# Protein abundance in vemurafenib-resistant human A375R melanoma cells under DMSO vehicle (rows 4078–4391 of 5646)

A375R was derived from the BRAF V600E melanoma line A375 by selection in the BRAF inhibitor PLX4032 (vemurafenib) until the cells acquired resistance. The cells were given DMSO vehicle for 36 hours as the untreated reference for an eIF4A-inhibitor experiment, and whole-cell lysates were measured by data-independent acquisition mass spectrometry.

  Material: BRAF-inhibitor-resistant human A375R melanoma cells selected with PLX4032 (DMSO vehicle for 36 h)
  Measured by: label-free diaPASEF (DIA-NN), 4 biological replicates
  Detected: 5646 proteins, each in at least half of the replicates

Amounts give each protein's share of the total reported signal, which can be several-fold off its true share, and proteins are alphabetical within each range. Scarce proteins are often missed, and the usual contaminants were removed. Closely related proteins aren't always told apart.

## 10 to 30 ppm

| symbol | name |
| --- | --- |
| AASS | Alpha-aminoadipic semialdehyde synthase, mitochondrial |
| ABHD11 | sn-1-specific diacylglycerol lipase ABHD11 |
| ABHD12 | Lysophosphatidylserine lipase ABHD12 |
| ABHD17B | Alpha/beta hydrolase domain-containing protein 17B |
| ABHD6 | Monoacylglycerol lipase ABHD6 |
| ABL2 | Tyrosine-protein kinase ABL2 |
| ACBD6 | Acyl-CoA-binding domain-containing protein 6 |
| ACOT1 | Acyl-coenzyme A thioesterase 1 |
| ACSL1 | Long-chain-fatty-acid--CoA ligase 1 |
| ACTR5 | Actin-related protein 5 |
| ADISSP | Adipose-secreted signaling protein |
| AFDN | Afadin |
| AFG2B | ATPase family gene 2 protein homolog B |
| AGAP3 | Arf-GAP with GTPase, ANK repeat and PH domain-containing protein 3 |
| AKT1 | RAC-alpha serine/threonine-protein kinase |
| AMFR | E3 ubiquitin-protein ligase AMFR |
| ANAPC2 | Anaphase-promoting complex subunit 2 |
| ANKRD27 | Ankyrin repeat domain-containing protein 27 |
| ARAP3 | Arf-GAP with Rho-GAP domain, ANK repeat and PH domain-containing protein 3 |
| ARHGEF11 | Rho guanine nucleotide exchange factor 11 |
| ASB6 | Ankyrin repeat and SOCS box protein 6 |
| ATAD2 | ATPase family AAA domain-containing protein 2 |
| BCAP29 | B-cell receptor-associated protein 29 |
| BCKDHA | 2-oxoisovalerate dehydrogenase subunit alpha, mitochondrial |
| BECN1 | Beclin-1 |
| BRAP | BRCA1-associated protein |
| C12orf57 | Protein C10 |
| CACUL1 | CDK2-associated and cullin domain-containing protein 1 |
| CAP2 | Adenylyl cyclase-associated protein 2 |
| CARNMT1 | Carnosine N-methyltransferase |
| CDCA5 | Sororin |
| CDK13 | Cyclin-dependent kinase 13 |
| CDKN2AIPNL | CDKN2AIP N-terminal-like protein |
| CDYL | Chromodomain Y-like protein |
| CENPU | Centromere protein U |
| CEP85 | Centrosomal protein of 85 kDa |
| CFAP298 | Cilia- and flagella-associated protein 298 |
| CHAC2 | Glutathione-specific gamma-glutamylcyclotransferase 2 |
| CHCHD6 | MICOS complex subunit MIC25 |
| CHD1 | Chromodomain-helicase-DNA-binding protein 1 |
| CIT | Citron Rho-interacting kinase |
| CLCC1 | Chloride channel CLIC-like protein 1 |
| CLP1 | Polyribonucleotide 5'-hydroxyl-kinase Clp1 |
| CNOT10 | CCR4-NOT transcription complex subunit 10 |
| CNOT2 | CCR4-NOT transcription complex subunit 2 |
| CNOT8 | CCR4-NOT transcription complex subunit 8 |
| COG1 | Conserved oligomeric Golgi complex subunit 1 |
| COL13A1 | Collagen alpha-1(XIII) chain |
| COPRS | Coordinator of PRMT5 and differentiation stimulator |
| COQ7 | NADPH-dependent 3-demethoxyubiquinone 3-hydroxylase, mitochondrial |
| COX6C | Cytochrome c oxidase subunit 6C |
| CRADD | Death domain-containing protein CRADD |
| CRAT | Carnitine O-acetyltransferase |
| CRBN | Protein cereblon |
| CSTF2T | Cleavage stimulation factor subunit 2 tau variant |
| CTU2 | Cytoplasmic tRNA 2-thiolation protein 2 |
| DAB2 | Disabled homolog 2 |
| DAPK3 | Death-associated protein kinase 3 |
| DAXX | Death domain-associated protein 6 |
| DBT | Lipoamide acyltransferase component of branched-chain alpha-keto acid dehydrogenase complex, mitochondrial |
| DCAF8 | DDB1- and CUL4-associated factor 8 |
| DCTN3 | Dynactin subunit 3 |
| DGKA | Diacylglycerol kinase alpha |
| DHRS3 | Short-chain dehydrogenase/reductase 3 |
| DHTKD1 | 2-oxoadipate dehydrogenase complex component E1 |
| DHX33 | ATP-dependent RNA helicase DHX33 |
| DLG1 | Disks large homolog 1 |
| DNAJC17 | DnaJ homolog subfamily C member 17 |
| DNAJC6 | Auxilin |
| DNTTIP1 | Deoxynucleotidyltransferase terminal-interacting protein 1 |
| DOCK1 | Dedicator of cytokinesis protein 1 |
| DOCK4 | Dedicator of cytokinesis protein 4 |
| DSCC1 | Sister chromatid cohesion protein DCC1 |
| DUS2 | tRNA-dihydrouridine(20) synthase [NAD(P)+]-like |
| DYNC2H1 | Cytoplasmic dynein 2 heavy chain 1 |
| EFL1 | Elongation factor-like GTPase 1 |
| EHBP1 | EH domain-binding protein 1 |
| EHMT1 | Histone-lysine N-methyltransferase EHMT1 |
| EHMT2 | Histone-lysine N-methyltransferase EHMT2 |
| EI24 | Etoposide-induced protein 2.4 homolog |
| EMP3 | Epithelial membrane protein 3 |
| EOGT | EGF domain-specific O-linked N-acetylglucosamine transferase |
| EPB41L1 | Band 4.1-like protein 1 |
| ERCC1 | DNA excision repair protein ERCC-1 |
| ERF | ETS domain-containing transcription factor ERF |
| ERMP1 | Endoplasmic reticulum metallopeptidase 1 |
| ETNK1 | Ethanolamine kinase 1 |
| EXOC2 | Exocyst complex component 2 |
| EXOC8 | Exocyst complex component 8 |
| FAM111B | Serine protease FAM111B |
| FAM120B | Constitutive coactivator of peroxisome proliferator-activated receptor gamma |
| FANCD2 | Fanconi anemia group D2 protein |
| FGD4 | FYVE, RhoGEF and PH domain-containing protein 4 |
| FIGNL1 | Fidgetin-like protein 1 |
| FLAD1 | FAD synthase |
| FNTA | Protein farnesyltransferase/geranylgeranyltransferase type-1 subunit alpha |
| FRMD4A | FERM domain-containing protein 4A |
| FSAF1 | 40S small subunit processome assembly factor 1 |
| GFER | FAD-linked sulfhydryl oxidase ALR |
| GGA1 | ADP-ribosylation factor-binding protein GGA1 |
| GIT2 | ARF GTPase-activating protein GIT2 |
| GNPAT | Dihydroxyacetone phosphate acyltransferase |
| GOLGA1 | Golgin subfamily A member 1 |
| GOPC | Golgi-associated PDZ and coiled-coil motif-containing protein |
| GPATCH8 | G patch domain-containing protein 8 |
| GPC1 | Glypican-1 |
| GPN3 | GPN-loop GTPase 3 |
| GRAMD1A | Protein Aster-A |
| GRK2 | Beta-adrenergic receptor kinase 1 |
| GRN | Progranulin |
| GSTZ1 | Maleylacetoacetate isomerase |
| GUF1 | Translation factor GUF1, mitochondrial |
| H6PD | GDH/6PGL endoplasmic bifunctional protein |
| HAUS5 | HAUS augmin-like complex subunit 5 |
| HAUS7 | HAUS augmin-like complex subunit 7 |
| HAUS8 | HAUS augmin-like complex subunit 8 |
| HEMK2 | Methyltransferase HEMK2 |
| HERC2 | E3 ubiquitin-protein ligase HERC2 |
| HERC4 | Probable E3 ubiquitin-protein ligase HERC4 |
| HIP1R | Huntingtin-interacting protein 1-related protein |
| HLA-C | HLA class I histocompatibility antigen, C alpha chain |
| HMGN5 | High mobility group nucleosome-binding domain-containing protein 5 |
| HPF1 | Histone PARylation factor 1 |
| IFT56 | Intraflagellar transport protein 56 |
| IKBKB | Inhibitor of nuclear factor kappa-B kinase subunit beta |
| INPP4B | Inositol polyphosphate 4-phosphatase type II |
| INTS15 | Integrator complex subunit 15 |
| INTS2 | Integrator complex subunit 2 |
| KANK2 | KN motif and ankyrin repeat domain-containing protein 2 |
| KAT7 | Histone acetyltransferase |
| KATNB1 | Katanin p80 WD40 repeat-containing subunit B1 |
| KCTD1 | BTB/POZ domain-containing protein KCTD1 |
| KCTD10 | BTB/POZ domain-containing adapter for CUL3-mediated RhoA degradation protein 3 |
| KDELR2 | ER lumen protein-retaining receptor 2 |
| KIF1B | Kinesin-like protein KIF1B |
| KIRREL1 | Kin of IRRE-like protein 1 |
| KLHDC4 | Kelch domain-containing protein 4 |
| KMT2A | Histone-lysine N-methyltransferase 2A |
| LAMA4 | Laminin subunit alpha-4 |
| LCMT2 | tRNA wybutosine-synthesizing protein 4 |
| LMO7 | LIM domain only protein 7 |
| LPCAT4 | Lysophospholipid acyltransferase LPCAT4 |
| LRCH1 | Leucine-rich repeat and calponin homology domain-containing protein 1 |
| LRP1 | Prolow-density lipoprotein receptor-related protein 1 |
| LRRC8A | Volume-regulated anion channel subunit LRRC8A |
| LSM1 | U6 snRNA-associated Sm-like protein LSm1 |
| MAP3K7 | Mitogen-activated protein kinase kinase kinase 7 |
| MAPKAPK2 | MAP kinase-activated protein kinase 2 |
| MBD2 | Methyl-CpG-binding domain protein 2 |
| MED10 | Mediator of RNA polymerase II transcription subunit 10 |
| MED12 | Mediator of RNA polymerase II transcription subunit 12 |
| MED14 | Mediator of RNA polymerase II transcription subunit 14 |
| MED25 | Mediator of RNA polymerase II transcription subunit 25 |
| MED26 | Mediator of RNA polymerase II transcription subunit 26 |
| MED7 | Mediator of RNA polymerase II transcription subunit 7 |
| MED8 | Mediator of RNA polymerase II transcription subunit 8 |
| MET | Hepatocyte growth factor receptor |
| METTL14 | N(6)-adenosine-methyltransferase non-catalytic subunit METTL14 |
| METTL15 | 12S rRNA N(4)-cytidine methyltransferase METTL15 |
| MFN2 | Mitofusin-2 |
| MIER1 | Mesoderm induction early response protein 1 |
| MMP14 | Matrix metalloproteinase-14 |
| MORC3 | MORC family CW-type zinc finger protein 3 |
| MRPL2 | Large ribosomal subunit protein uL2m |
| MRPS14 | Small ribosomal subunit protein uS14m |
| MT-ND4 | NADH-ubiquinone oxidoreductase chain 4 |
| MTHFS | 5-formyltetrahydrofolate cyclo-ligase |
| MTMR2 | Phosphatidylinositol-3,5-bisphosphate 3-phosphatase MTMR2 |
| MTPAP | Poly(A) RNA polymerase, mitochondrial |
| MTR | Methionine synthase |
| MVD | Diphosphomevalonate decarboxylase |
| MVK | Mevalonate kinase |
| MYL6B | Myosin light chain 6B |
| NCAPG2 | Condensin-2 complex subunit G2 |
| NCBP2AS2 | Protein NCBP2AS2 |
| NCOA3 | Nuclear receptor coactivator 3 |
| NDUFAF5 | Arginine-hydroxylase NDUFAF5, mitochondrial |
| NEPRO | Nucleolus and neural progenitor protein |
| NGFR | Tumor necrosis factor receptor superfamily member 16 |
| NKTR | NK-tumor recognition protein |
| NOL7 | U3 small nucleolar RNA-associated protein NOL7 |
| NPTN | Neuroplastin |
| NR2C2AP | Nuclear receptor 2C2-associated protein |
| NUB1 | NEDD8 ultimate buster 1 |
| NUMB | Protein numb homolog |
| NUP42 | Nucleoporin NUP42 |
| NUSAP1 | Nucleolar and spindle-associated protein 1 |
| NXT1 | NTF2-related export protein 1 |
| OARD1 | ADP-ribose glycohydrolase OARD1 |
| OFD1 | Centriole and centriolar satellite protein OFD1 |
| OXSM | 3-oxoacyl-[acyl-carrier-protein] synthase, mitochondrial |
| PABIR2 | PABIR family member 2 |
| PAK1 | Serine/threonine-protein kinase PAK 1 |
| PCIF1 | mRNA (2'-O-methyladenosine-N(6)-)-methyltransferase |
| PCYT2 | Ethanolamine-phosphate cytidylyltransferase |
| PFKFB3 | 6-phosphofructo-2-kinase/fructose-2,6-bisphosphatase 3 |
| PHACTR4 | Phosphatase and actin regulator 4 |
| PHLDA2 | Pleckstrin homology-like domain family A member 2 |
| PIBF1 | Progesterone-induced-blocking factor 1 |
| PITPNC1 | Cytoplasmic phosphatidylinositol transfer protein 1 |
| PJA2 | E3 ubiquitin-protein ligase Praja-2 |
| PNMA8A | Paraneoplastic antigen-like protein 8A |
| POGK | Pogo transposable element with KRAB domain |
| POLB | DNA polymerase beta |
| POLR1F | DNA-directed RNA polymerase I subunit RPA43 |
| POP4 | Ribonuclease P protein subunit p29 |
| POP7 | Ribonuclease P protein subunit p20 |
| POR | NADPH--cytochrome P450 reductase |
| PPIG | Peptidyl-prolyl cis-trans isomerase G |
| PPM1A | Protein phosphatase 1A |
| PPP3R1 | Calcineurin subunit B type 1 |
| PRCP | Lysosomal Pro-X carboxypeptidase |
| PRPF39 | Pre-mRNA-processing factor 39 |
| PSMD10 | 26S proteasome non-ATPase regulatory subunit 10 |
| PSMG3 | Proteasome assembly chaperone 3 |
| PSMG4 | Proteasome assembly chaperone 4 |
| PTGR3 | Prostaglandin reductase 3 |
| PYGO2 | Pygopus homolog 2 |
| QNG1 | Queuosine 5'-phosphate N-glycosylase/hydrolase |
| RAB11FIP1 | Rab11 family-interacting protein 1 |
| RAB23 | Ras-related protein Rab-23 |
| RAB32 | Ras-related protein Rab-32 |
| RAB4A | Ras-related protein Rab-4A |
| RAB8B | Ras-related protein Rab-8B |
| RACGAP1 | Rac GTPase-activating protein 1 |
| RAD51C | DNA repair protein RAD51 homolog 3 |
| RAI1 | Retinoic acid-induced protein 1 |
| RANGRF | Ran guanine nucleotide release factor |
| RAPH1 | Ras-associated and pleckstrin homology domains-containing protein 1 |
| RASA3 | Ras GTPase-activating protein 3 |
| RCN3 | Reticulocalbin-3 |
| RDH13 | Retinol dehydrogenase 13 |
| REPIN1 | DNA-binding protein REPIN1 |
| RFK | Riboflavin kinase |
| RHOT1 | Mitochondrial Rho GTPase 1 |
| RIPK1 | Receptor-interacting serine/threonine-protein kinase 1 |
| RIPOR1 | Rho family-interacting cell polarization regulator 1 |
| RNASEH2B | Ribonuclease H2 subunit B |
| RNF31 | E3 ubiquitin-protein ligase RNF31 |
| ROCK1 | Rho-associated protein kinase 1 |
| RPS6KB1 | Ribosomal protein S6 kinase beta-1 |
| RPTOR | Regulatory-associated protein of mTOR |
| RSRC1 | Serine/Arginine-related protein 53 |
| RUNX1 | Runt-related transcription factor 1 |
| RWDD4 | RWD domain-containing protein 4 |
| SBF1 | Myotubularin-related protein 5 |
| SCLY | Selenocysteine lyase |
| SEMA4C | Semaphorin-4C |
| SEPTIN6 | Septin-6 |
| SETD1A | Histone-lysine N-methyltransferase SETD1A |
| SFXN4 | Sideroflexin-4 |
| SH3GLB2 | Endophilin-B2 |
| SIN3B | Paired amphipathic helix protein Sin3b |
| SLC16A7 | Monocarboxylate transporter 2 |
| SLC27A1 | Long-chain fatty acid transport protein 1 |
| SLC35E1 | Solute carrier family 35 member E1 |
| SLC4A2 | Anion exchange protein 2 |
| SLC5A6 | Sodium-dependent multivitamin transporter |
| SMCHD1 | Structural maintenance of chromosomes flexible hinge domain-containing protein 1 |
| SMTN | Smoothelin |
| SNX18 | Sorting nexin-18 |
| SNX30 | Sorting nexin-30 |
| SNX9 | Sorting nexin-9 |
| SP3 | Transcription factor Sp3 |
| SPRY2 | Protein sprouty homolog 2 |
| SRBD1 | S1 RNA-binding domain-containing protein 1 |
| STARD3NL | STARD3 N-terminal-like protein |
| STAT2 | Signal transducer and activator of transcription 2 |
| STRN4 | Striatin-4 |
| STX3 | Syntaxin-3 |
| STX5 | Syntaxin-5 |
| STX8 | Syntaxin-8 |
| SYNM | Synemin |
| TAF6 | Transcription initiation factor TFIID subunit 6 |
| TAF6L | TAF6-like RNA polymerase II p300/CBP-associated factor-associated factor 65 kDa subunit 6L |
| TAP1 | Antigen peptide transporter 1 |
| TARBP2 | RISC-loading complex subunit TARBP2 |
| TBPL1 | TATA box-binding protein-like 1 |
| TCAF2 | TRPM8 channel-associated factor 2 |
| TCF20 | Transcription factor 20 |
| TCIRG1 | V-type proton ATPase 116 kDa subunit a 3 |
| TDP2 | Tyrosyl-DNA phosphodiesterase 2 |
| THAP11 | THAP domain-containing protein 11 |
| THNSL1 | Threonine synthase-like 1 |
| TIA1 | Cytotoxic granule associated RNA binding protein TIA1 |
| TM9SF4 | Transmembrane 9 superfamily member 4 |
| TMBIM1 | Transmembrane BAX inhibitor motif containing 1 |
| TMEM161A | Transmembrane protein 161A |
| TNC | Tenascin |
| TNRC6B | Trinucleotide repeat-containing gene 6B protein |
| TOM1L2 | TOM1-like protein 2 |
| TOP3A | DNA topoisomerase 3-alpha |
| TPMT | Thiopurine S-methyltransferase |
| TRIM24 | Transcription intermediary factor 1-alpha |
| TRIM5 | Tripartite motif-containing protein 5 |
| TRMT5 | tRNA (guanine(37)-N(1))-methyltransferase |
| TRPV4 | Transient receptor potential cation channel subfamily V member 4 |
| TSC22D2 | TSC22 domain family protein 2 |
| TYW3 | tRNA wybutosine-synthesizing protein 3 homolog |
| UBR1 | E3 ubiquitin-protein ligase UBR1 |
| UCKL1 | Uridine-cytidine kinase-like 1 |
| UXT | Protein UXT |
| VPS33A | Vacuolar protein sorting-associated protein 33A |
| VRK3 | Serine/threonine-protein kinase VRK3 |
| VTI1B | Vesicle transport through interaction with t-SNAREs homolog 1B |
| WFS1 | Wolframin |
| WRNIP1 | ATPase WRNIP1 |
| XRN1 | 5'-3' exoribonuclease 1 |
| XYLB | Xylulose kinase |
| ZFP36L2 | mRNA decay activator protein ZFP36L2 |
| ZFYVE19 | Abscission/NoCut checkpoint regulator |
| ZMYM4 | Zinc finger MYM-type protein 4 |
| ZNF384 | Zinc finger protein 384 |
| ZNF385A | Zinc finger protein 385A |